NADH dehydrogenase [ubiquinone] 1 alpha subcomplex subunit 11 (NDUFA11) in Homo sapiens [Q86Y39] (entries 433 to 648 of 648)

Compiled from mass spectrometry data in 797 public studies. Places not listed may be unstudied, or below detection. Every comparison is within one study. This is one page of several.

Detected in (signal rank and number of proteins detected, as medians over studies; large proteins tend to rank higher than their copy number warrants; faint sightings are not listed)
NCI-H1975 cells | rank 4500 of 7900 (1 study)
KM12SM cells | rank 4100 of 6700 (1 study)
iPSC-derived astrocytes (Homo sapiens with JC polyomavirus) | rank 4400 of 7600 (1 study)
iPSC-derived neural cells | rank 4600 of 8300 (1 study)
1BR3-hTERT cells | rank 4400 of 7400 (1 study)
SNU-423 cells | rank 4100 of 6600 (1 study)
liver spheroids | rank 3900 of 5900 (1 study)
WM239A cells | rank 4400 of 7200 (1 study)
lung | rank 4400 of 7300 (2 studies, 3300 to 5500)
MRC-5 cells (Homo sapiens with Simian adenovirus Y25 with Severe acute respiratory syndrome coronavirus 2) | rank 4000 of 5900 (1 study)
MDA-MB-468 cells | rank 4900 of 8800 (2 studies, 3500 to 6300)
pluripotent stem cells | rank 3900 of 5600 (1 study)
U937 cells | rank 4400 of 6800 (2 studies, 3700 to 5000)
HFFF-TERT fibroblasts (Homo sapiens with Human betaherpesvirus 5) | rank 4700 of 7800 (1 study)
EOL-1 cells | rank 4100 of 5900 (1 study)
MEL202 R625G-DEG cells | rank 4700 of 7900 (1 study)
TEX cells | rank 4400 of 6800 (1 study)
fibroblasts (Homo sapiens with Murine respirovirus) | rank 4600 of 7300 (1 study)
LP-1 cells | rank 4900 of 8100 (1 study)
SK-MEL-28 cells | rank 4600 of 7000 (2 studies, 2200 to 7000)
HFFF-TERT fibroblasts (Homo sapiens with human cytomegalovirus) | rank 4700 of 7300 (1 study)
BLM cells | rank 4900 of 7700 (1 study)
SNU-C5 cells (Homo sapiens with Escherichia coli) | rank 5500 of 9100 (1 study)
OPM-2 cells | rank 5200 of 8100 (1 study)
SK-MEL-147 cells | rank 5200 of 8000 (1 study)
SNU-C5 cells | rank 5300 of 8000 (1 study)
Mast97 cells | rank 5500 of 8700 (1 study)
KBM-7 cells | rank 5200 of 7500 (1 study)
MAST109 cells | rank 5700 of 8700 (1 study)
OCI-Ly1 cells | rank 5400 of 7900 (1 study)
D283 Med cells | rank 6000 of 9600 (1 study)
ARPE-19 cells | rank 5800 of 8300 (1 study)
LS180 cells | rank 7000 of 11000 (1 study)
1321N1 cells | rank 7500 of 11000 (1 study)

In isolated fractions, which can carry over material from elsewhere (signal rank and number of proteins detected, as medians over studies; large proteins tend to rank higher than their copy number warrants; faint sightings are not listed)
HEK293T cells, mitochondria | rank 210 of 2800 (3 studies, 200 to 320)
U2OS cells, mitochondria-enriched membranes | rank 280 of 3900 (1 study)
induced pluripotent stem cells, mitochondria-enriched membranes | rank 260 of 3300 (1 study)
brain white matter, myelin | rank 330 of 4600 (1 study)
U2OS cells, mitochondrial membranes | rank 320 of 3600 (1 study)
HCT116 cells, mitochondria | rank 280 of 2700 (1 study)
neuroblastoma xenograft, plasma membrane | rank 370 of 4300 (1 study)
skeletal muscle, mitochondria-enriched fraction | rank 230 of 1100 (1 study)
fibroblasts, mitochondria-enriched membranes | rank 410 of 3100 (1 study)
THP-1 macrophages, lipid droplets | rank 300 of 1600 (1 study)
kidney tubulointerstitium, cellular fraction | rank 340 of 2000 (1 study)
P493-6 cells, membranes | rank 410 of 2700 (1 study)
HEK293F cells, microsomes | rank 470 of 3500 (1 study)
SK-N-AS cells, plasma membrane | rank 520 of 4400 (1 study)
angular gyrus, Sarkosyl-soluble fraction | rank 500 of 4000 (1 study)
IMR-90 cells, insoluble fraction | rank 680 of 7300 (1 study)
SK-N-BE(2)-C cells, plasma membrane | rank 560 of 4900 (1 study)
substantia nigra, synaptosomes | rank 280 of 1100 (1 study)
glomerulus, cellular fraction | rank 440 of 2300 (1 study)
umbilical vein endothelial cells, mitochondria | rank 500 of 2900 (1 study)
middle frontal gyrus, membranes | rank 400 of 1700 (1 study)
dermal fibroblasts, extracellular matrix | rank 400 of 1400 (1 study)
lung, insoluble fraction | rank 410 of 1400 (1 study)
substantia nigra, neuromelanin granules | rank 520 of 1800 (1 study)
retina, RIPA buffer extract | rank 840 of 4600 (1 study)
HEK293F cells, nucleus | rank 900 of 5100 (1 study)
Kelly cells, plasma membrane | rank 730 of 3400 (1 study)
foreskin fibroblasts, cytoplasm | rank 980 of 5900 (1 study)
NLF cells, plasma membrane | rank 930 of 4300 (1 study)
SH-SY5Y cells, plasma membrane | rank 1000 of 4600 (1 study)
angular gyrus, sarkosyl-insoluble fraction | rank 1300 of 7500 (1 study)
spinal cord, synaptoneurosomes | rank 1200 of 5500 (1 study)
U2OS cells, chromatin | rank 860 of 3100 (1 study)
retinal pigment epithelium, mitochondria-enriched fraction | rank 1000 of 4100 (1 study)
IMR-5 cells, plasma membrane | rank 1100 of 4500 (1 study)
SHEP21N cells, membranes | rank 910 of 3200 (1 study)
NB-EBC1 cells, plasma membrane | rank 1100 of 5000 (1 study)
K562 cells, mitochondria | rank 910 of 3100 (1 study)
IMR-90 cells, soluble fraction | rank 1500 of 7100 (1 study)
HEK293 cells, mitochondria | rank 1600 of 6900 (3 studies, 980 to 2000)
cerebral cortex, synaptoneurosomes | rank 1500 of 5400 (1 study)
cerebral cortex, microvessels | rank 1600 of 6100 (1 study)

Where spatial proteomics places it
mitochondrion | NCI-H1568 cells, NCI-H1975 cells, NCI-H2009 cells, NCI-H727 cells, Flp-In 293 cells, MRC-5 cells, fibroblasts, HFFF2 cells, U2OS cells, THP-1 cells, iNeurons, A549 cells

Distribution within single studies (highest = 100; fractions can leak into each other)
pleura cancer cell lines 100, biliary tract cancer cell lines 92, bone cancer cell lines 85, thyroid cancer cells 77, down to haematopoietic and lymphoid cancer cell lines 38
SK-BR-3 cells 100, BT-549 cells 94, HCC1569 cells 79, LCC2 cells 78, down to HCC1937 cells 58
HCC1419 cells 100, CAL-51 cells 92, MDA-MB-157 cells 69, SUM149PT cells 61, down to T47D cells 42
HCC2157 cells 100, MDA-MB-453 cells 73, HCC1599 cells 67, MDA-MB-468 cells 67, down to HCC1937 cells 55
hepatocytes 100, Kupffer cells 73, liver sinusoidal endothelial cells 21, hepatic stellate cells 18
MHH-CALL-4 cells 100, MOLT-13 cells 89, MN-60 cells 87, COG-LL-317 cells 84, down to NALL-1 cells 40
fractions of trophectoderm stem cells: nanovesicles 100, whole 41
HepG2 cells 100, Hep3B cells 52, SNU-387 cells 52, SNU-182 cells 44, down to PH5CH hepatocytes 15
K562 cells 100, A431 cells 59, MCF7 cells 59, NCI-H2030 cells 58, down to Jurkat cells 31
Panc 10.05 cells 100, PANC-1 cells 72, HPAC cells 62, AsPC-1 cells 45, down to SW1990 cells 34
HepG2 cells 100, Hep3B cells 52, SNU-387 cells 51, SNU-182 cells 44, down to PH5CH cells 15
astrocytes 100, GIN28 cells 74, GIN31 cells 65, GIN8 cells 48
OVSAHO cells 100, SK-OV-3 cells 97, A2780 cells 87, JHOC-5 cells 85, down to KURAMOCHI cells 44
fractions of MDA-MB-231 cells: motile vesicles 100, blebbisomes 73, large extracellular vesicles 38

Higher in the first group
6 Gy irradiation (48 h) vs untreated, in PBRM1 knockout cells, in human 1BR3-hTERT immortalized fibroblasts: 1.7× (n=2)
PR8 virus with NS1 F103/M106 infection vs mock, in human A549 cells: 1.5× (n=6)
cisplatin vs dimethylformamide vehicle, in human A549 lung carcinoma cells: 2.1× (n=5)
adipogenic differentiation (14 days) vs undifferentiated, in human bone marrow-derived mesenchymal stromal cells expanded in culture: 2.4× (n=5)
alpha variant SARS-CoV-2 (7 days) vs not infected, in human Calu-3 lung adenocarcinoma cells: 1.3× (n=3)
cortical organoids (IDMA medium) vs undifferentiated iPSCs, in 10-week cortical organoids differentiated from human induced pluripotent stem cells vs human induced pluripotent stem cells (UCLiOO017-A-1 line): 8.6× (n=3)
cortical organoids (BrainPhys medium) vs undifferentiated iPSCs, in 10-week cortical organoids differentiated from human induced pluripotent stem cells vs human induced pluripotent stem cells (UCLiOO017-A-1 line): 17× (n=3)
14 days of differentiation (PBS) vs undifferentiated, in human neural stem cells differentiated in culture for 14 days vs human neural stem cells in culture: 2.3× (n=3)
30 days of differentiation vs undifferentiated stem cells, in human neocortex-derived neuroepithelial stem cell cultures: 2.6× (n=3)
120 days of differentiation vs undifferentiated stem cells, in human neocortex-derived neuroepithelial stem cell cultures: 1.8× (n=2)
rosiglitazone vs solvent control, in adipocytes differentiated in culture from stromal vascular fraction cells of human subcutaneous adipose tissue: 2.3× (n=7)
HSV-1 infection 36 h vs 0 h, in human gingival fibroblasts cultured in vitro: 1.6× (n=3)
HSV-1 infection 48 h vs 0 h, in human gingival fibroblasts cultured in vitro: 1.9× (n=3)
HSV-1 infection 72 h vs 0 h, in human gingival fibroblasts cultured in vitro: 1.9× (n=3)
BRG1 knockout after 8 months vs early time point, in human HCT116 colorectal cancer cells: 1.4× (n=2)
14 days on 3D PDMS scaffolds vs day 0, in CD34-positive hematopoietic stem cells from mobilized peripheral blood of healthy donors, expanded in vitro: 1.5× (n=4)
replicative senescent vs proliferative, in NP-40-insoluble fraction of human IMR90 lung fibroblasts: 1.7× (n=4)
replicative senescent vs proliferative, both ATP-supplemented, in NP-40-insoluble fraction of human IMR90 lung fibroblasts: 1.9× (n=4)
Ngn2-induced neurons (18 days) vs hiPSCs, in human hiPSC-derived Ngn2-induced neurons vs human hiPSCs: 2.1× (n=2)
day 4 vs day 0 of neuronal differentiation, in H9 human embryonic stem cells differentiating into induced neurons by NGN2 induction: 1.6× (n=2)
day 6 vs day 0 of neuronal differentiation, in H9 human embryonic stem cells differentiating into induced neurons by NGN2 induction: 1.7× (n=2)
day 8 vs day 0 of neuronal differentiation, in H9 human embryonic stem cells differentiating into induced neurons by NGN2 induction: 2.3× (n=2)
day 10 vs day 0 of neuronal differentiation, in H9 human embryonic stem cells differentiating into induced neurons by NGN2 induction: 2.6× (n=2)
day 12 vs day 0 of neuronal differentiation, in H9 human embryonic stem cells differentiating into induced neurons by NGN2 induction: 2.7× (n=2)
day 7 of neuronal induction vs undifferentiated iPSCs, in human iPSC-derived cells carrying doxycycline-inducible NGN2, cultured feeder-free: 1.9× (n=3)
day 14 of neuronal induction vs undifferentiated iPSCs, in human iPSC-derived cells carrying doxycycline-inducible NGN2, cultured feeder-free: 2.1× (n=3)
day 60 vs day 5 of maturation, wild type, in human iPSC-derived cardiomyocytes: 4.4× (n=3)
day 60 vs day 5 of maturation, cTnC D65A mutant, in human iPSC-derived cardiomyocytes: 4.5× (n=3)
day 7 of neuronal differentiation vs undifferentiated iPSCs, in human KOLF2.1J iPSCs differentiated into neurons in culture: 3.4× (n=5)
day 10 of neuronal differentiation vs undifferentiated iPSCs, in human KOLF2.1J iPSCs differentiated into neurons in culture: 1.7× (n=5)
day 14 of neuronal differentiation vs undifferentiated iPSCs, in human KOLF2.1J iPSCs differentiated into neurons in culture: 1.9× (n=5)
day 21 of neuronal differentiation vs undifferentiated iPSCs, in human KOLF2.1J iPSCs differentiated into neurons in culture: 2.3× (n=5)
day 28 of neuronal differentiation vs undifferentiated iPSCs, in human KOLF2.1J iPSCs differentiated into neurons in culture: 1.8× (n=5)
day 17 of differentiation vs day 0 iPSCs, in human Ff-I01 iPSCs differentiated into hepatocyte-like cells in 2D culture: 1.9× (n=2)
PMA vs untreated, in SNORD127-inactivated cells, in human K562 cells with SNORD127 gene inactivated: 2× (n=3)
PMA vs untreated, in SNORD98-inactivated cells, in human K562 cells with SNORD98 gene inactivated: 1.9× (n=4)
PMA vs untreated, in SNORD91A-inactivated cells, in human K562 cells with SNORD91A gene inactivated: 2.2× (n=4)
imatinib-resistant ImR vs parental K562, both drug-free, in human K562 chronic myeloid leukemia cells and their imatinib-resistant derivative ImR: 1.3× (n=4)
LNCaP prostate cancer cells vs benign RWPE-1 cells, both in MEM, in human LNCaP prostate cancer cells vs human RWPE-1 benign prostate epithelial cells: 1.6× (n=3)
long-term estrogen-deprived (LTED) cells in their own estrogen-free medium vs parental cells in normal medium, in human MCF7 breast cancer cells: 1.5× (n=3)
palbociclib (7 days) vs DMSO, in serum-containing medium, in human MDA-MB-231 breast cancer cells: 1.6× (n=2)
palbociclib (7 days) vs DMSO, serum-free medium for the last 24 h, in human MDA-MB-231 breast cancer cells: 1.5× (n=3)
100 nM crenolanib vs DMSO control, in human MOLM-14 acute myeloid leukemia cells: 1.3× (n=3)
ALKAL2 with lorlatinib vs ALKAL2 alone, 24 h, in human NB1 neuroblastoma cells: 1.4× (n=2)
BCL2 inhibitor (72 h) vs DMSO, in human high-grade serous ovarian cancer cells: 4.5× (n=3)
RMC-7977 (168 h) vs DMSO, in human PANC-1 pancreatic cancer cells: 2.4× (n=3)
day 59 duct-like organoids vs day 13 pancreatic progenitors, in pancreatic cells differentiated in vitro from human embryonic stem cell line HUES8: 1.7× (n=3)
5 uM brequinar (24 h) vs DMSO, in human PaTu-8988T pancreatic cancer cells: 1.3× (n=3)
retinoic acid in 10% FBS for 6 days vs undifferentiated, in human SH-SY5Y neuroblastoma cells: 2.4× (n=3)
retinoic acid then retinoic acid plus TPA in 3% FBS for 6 days vs undifferentiated, in human SH-SY5Y neuroblastoma cells: 2× (n=3)
long-term endurance training vs untrained, in men, in vastus lateralis skeletal muscle of adult men: 1.3× (n=9)
long-term endurance training vs untrained, in women, in vastus lateralis skeletal muscle of adult women: 1.5× (n=8)
2 days after wounding vs 1 day after wounding, in full-thickness skin biopsies from leg wounds of healthy older adults: 1.7× (n=14)
7 days after wounding vs 1 day after wounding, in full-thickness skin biopsies from leg wounds of healthy older adults: 1.5× (n=14)
SW620 vs SW480 cells, in human SW620 colorectal adenocarcinoma cells vs human SW480 colorectal adenocarcinoma cells: 1.4× (n=3)
day 60 vs day 40, in intact dorsal forebrain-enriched telencephalic organoids grown from human H9 embryonic stem cells: 1.4× (n=3)
Semliki Forest virus infection vs mock, in human THP-1 cells: 1.6× (n=4)
MVA infection (12 h) vs mock-infected (12 h), in PMA-differentiated human THP-1 macrophages: 2.1× (n=2)
MVA infection with cytosine arabinoside (12 h) vs mock-infected (12 h), in PMA-differentiated human THP-1 macrophages: 2× (n=2)
PMA-differentiated M0 macrophages vs undifferentiated THP-1 monocytes, in PMA-differentiated human THP-1 macrophages vs human THP-1 cells: 2.8× (n=3)

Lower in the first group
NS1 G184R vs NS1 G184 virus (dsRNA-binding mutant, F103/M106 background), in human A549 cells: 1.7× (n=6)
DZNep vs vehicle, SARS-CoV-2 infected, in human A549-ACE2 cells: 1.7× (n=4)
BT-549 triple-negative breast cancer cells vs non-tumorigenic MCF-10A cells, in human BT-549 breast cancer cells vs human MCF-10A breast epithelial cells: 5.5× (n=9)
IMT1 (48 h) vs untreated, in cultured human cancer cells: 1.6× (n=5)
IMT1 (96 h) vs untreated, in cultured human cancer cells: 3× (n=5)
hESC-macrophage engraftment vs no macrophages, day 3, in engineered cardiac microtissues from human embryonic stem cell-derived cardiomyocytes and fibroblasts: 1.5× (n=7)
90 days of differentiation vs undifferentiated stem cells, in human neocortex-derived neuroepithelial stem cell cultures: 2.1× (n=3)
neoplastic parenchyma vs histologically healthy acinar parenchyma, in microdissected parenchymal regions of pancreas from pancreatic ductal adenocarcinoma patients: 1.8× (n=9)
USP18 knockout vs wild type, both treated with IFN, in human HAP1 cells: 1.6× (n=3)
Melissa officinalis extract (375 µg/ml, 48 h) vs vehicle control, in human HCT116 colorectal carcinoma cells: 1.5× (n=3)
CSC-enriched spheroids in serum-free 3D culture vs adherent parental cells in serum-containing medium, in human HCT116 colorectal cancer cells: quantified only in parental adherent (n=3)
Barth syndrome vs non-failing donors, in left ventricular heart tissue of humans: 2.7× (n=13)
MFN2 knockout vs wild type, in human HEK293 cells: 1.6× (n=5)
ATP5F1B knockout vs wild type, in human HEK293 cells: 2.2× (n=3)
SDHA knockout vs control, in human HEK293 cells: 1.6× (n=3)
CRISTA (SMIM26) knockout vs scramble control, in mitochondria isolated from human HEK293T cells: 1.8× (n=4)
DMAC1 knockout vs wild type, in human HEK293T cells: quantified only in wild type (n=3)
FOXRED1 knockout vs wild type, in human HEK293T cells: 1.6× (n=3)
NDUFA8 knockout vs wild type, in human HEK293T cells: 2.2× (n=3)
NDUFAF4 knockout vs wild type, in human HEK293T cells: 1.8× (n=3); this study has 2 more such comparisons
HNF4A DNA-binding domain deletion vs wild type, at day 16, in immature hepatocytes (day 16 of differentiation) derived from human embryonic stem cells: 2.4× (n=4)
day 4 of differentiation vs day 0 iPSCs, in human Ff-I01 iPSCs differentiated into hepatocyte-like cells in 2D culture: 1.7× (n=2)
day 9 of differentiation vs day 0 iPSCs, in human Ff-I01 iPSCs differentiated into hepatocyte-like cells in 2D culture: 1.7× (n=3)
day 34 vs day 22 of differentiation, in kidney organoids differentiated from human induced pluripotent stem cells: 2× (n=3)
HFrEF without right ventricular dysfunction vs non-failing donor hearts, in left ventricular myocardium of human hearts: 1.6× (n=10)
hepatocellular carcinoma tumor vs adjacent non-tumor tissue, in liver tissue from patients with hepatocellular carcinoma: 3.3× (n=124)
hepatocellular carcinoma tumor vs matched adjacent non-tumor tissue, in liver tissue of hepatocellular carcinoma patients: 1.7× (n=8)
lymphocyte-rich hepatocellular carcinoma vs adjacent normal tissue, in formalin-fixed paraffin-embedded liver tissue from patients with hepatocellular carcinoma: 2.5× (n=13)
CL1-5 cell line vs CL1-0 cell line, in membrane proteins from human lung adenocarcinoma cell lines: 2.3× (n=3)
MDA-MB-231 triple-negative breast cancer cells vs non-tumorigenic MCF-10A cells, in human MDA-MB-231 breast cancer cells vs human MCF-10A breast epithelial cells: 21× (n=9)
doxycycline-induced EWSR1-FLI1 knockdown vs untreated, in human MHH-ES-1 Ewing sarcoma cells with doxycycline-inducible EWSR1-FLI1 shRNA: 1.6× (n=3)
pomalidomide (24 h) vs DMSO, in human MM.1S multiple myeloma cells: 1.3× (n=2)
palbociclib (24 h) vs DMSO, in human MM.1S multiple myeloma cells: 1.3× (n=2)
COX4I1 sgRNA vs control sgRNA, in mitochondria isolated from human MOLM-13 Cas9-expressing leukemia cells: 1.3× (n=3)
doxycycline-induced EWSR1-FLI1 knockdown vs untreated, in human RD-ES Ewing sarcoma cells with doxycycline-inducible EWSR1-FLI1 shRNA: 1.9× (n=3)
differentiated vs undifferentiated, wild type, in human SH-SY5Y neuroblastoma cells: 2× (n=3)
differentiation for 10 days vs undifferentiated, wild type, in human SH-SY5Y neuroblastoma cells: 2× (n=3)
TBXT-inhibiting DARPin D4 vs control DARPin E3_5, both with IGFBP3 knockout, in human UM-Chor1 chordoma cells expressing Cas9: 1.7× (n=3)

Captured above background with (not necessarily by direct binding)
FLAG-AK2 pull-down vs empty vector pull-down, both SDA crosslinked in cells, in anti-FLAG pull-downs from human 293 cells transfected with FLAG-AK2 vs anti-FLAG pull-downs from human 293 cells transfected with empty vector: 2.3× (n=3)
TMEM126A-Flag pull-down vs wild-type control, digitonin, in anti-FLAG pull-downs from human cultured cells: quantified only in TMEM126A-Flag Dig (n=3)
ADAR1 p150 EAA mutant bait vs GFP control bait, no interferon, in tagged-bait pull-downs from human Flp-In T-REx 293 cells: 3× (n=3)
ADAR1 p150 EAA mutant bait vs GFP control bait, interferon treated, in tagged-bait pull-downs from human Flp-In T-REx 293 cells: 2.6× (n=3)
wild-type envelope pull-down vs control pull-down, in anti-FLAG pull-downs from human HaCaT keratinocytes expressing FLAG-tagged dengue virus envelope protein: 4.4× (n=3)
RPN1-biotin pull-down vs untagged wild-type control, not cross-linked, in streptavidin pull-downs from human HCT116 cells: 3.9× (n=2)
FLAG-SFXN4 pull-down vs control pull-down, in anti-FLAG pull-downs from human HEK293 cells: quantified only in FLAG-SFXN4 (n=3)
NDUFAB1-FLAG pull-down vs wild-type control pull-down, in anti-FLAG pull-downs from human HEK293T cells: 13× (n=3)
Af1521 beads vs empty beads, with wild-type PARP14 expressed, in Af1521 macrodomain pull-downs from human HEK293T cells expressing YFP-PARP14 vs empty control-bead pull-downs from human HEK293T cells expressing YFP-PARP14: 3× (n=5, technical repeats)
Af1521 beads vs empty beads, with macrodomain 1 mutant PARP14 expressed, in Af1521 macrodomain pull-downs from human HEK293T cells expressing YFP-PARP14 vs empty control-bead pull-downs from human HEK293T cells expressing YFP-PARP14: 2.4× (n=5, technical repeats)
FLAG-USP19 pull-down vs FLAG-MXRA8 pull-down, in anti-FLAG pull-downs from human HEK293T cells: 2.4× (n=4)

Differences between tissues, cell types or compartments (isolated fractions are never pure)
density fraction 4 (endo-lysosomal-enriched EVs) vs fraction 1 (plasma membrane-enriched EVs), in extracellular vesicles isolated by density gradient from postmortem brain tissue of individuals with Alzheimer's disease: 2.3× higher (n=8)
density fraction 7 (mitochondria-enriched EVs) vs fraction 4 (endo-lysosomal-enriched EVs), in extracellular vesicles isolated by density gradient from postmortem brain tissue of individuals with Alzheimer's disease: 9.5× higher (n=8)
density fraction 8 vs fraction 1, in extracellular vesicles isolated by density gradient from postmortem brain tissue of individuals with Alzheimer's disease: 46× higher (n=5)
membrane/organelle fraction vs cytosol, resting cells, in Homo sapiens CD4+ T cells: 5.3× higher (n=3)
nuclear fraction vs cytoplasmic fraction, in Homo sapiens HEK293F cells: 4.4× higher (n=4)
hepatic stellate cells vs hepatocytes, in Homo sapiens: 5.2× lower (n=3)
HepG2 cells vs PH5CH hepatocytes, in Homo sapiens: 6× higher (n=3)
HUVECs vs iPSCs, in Homo sapiens: 1.6× higher (n=3)
neurites vs somata, wild-type ZNF804A, in Homo sapiens iPSC-derived cortical neurons: 2.1× lower (n=5)
KURAMOCHI vs OVSAHO cells, in Homo sapiens: 2.2× lower (n=6)
liver sinusoidal endothelial cells vs hepatocytes, in Homo sapiens: 4.6× lower (n=3)
nucleus vs cytosol, in human neural stem cells: 1.6× lower (n=4)
hSYN1::dTomato+ neurons vs SOX2::EGFP+ progenitors at day 40, in Homo sapiens: 1.4× higher (n=3)
hSYN1::dTomato+ neurons vs SOX2::EGFP+ progenitors at day 60, in Homo sapiens: 1.4× higher (n=3)
stroma vs tumor epithelium, in Homo sapiens: 2.1× lower (n=15)
white matter vs cortex in control brain, in laser-microdissected formalin-fixed post-mortem human brain tissue: 2.2× lower (n=3)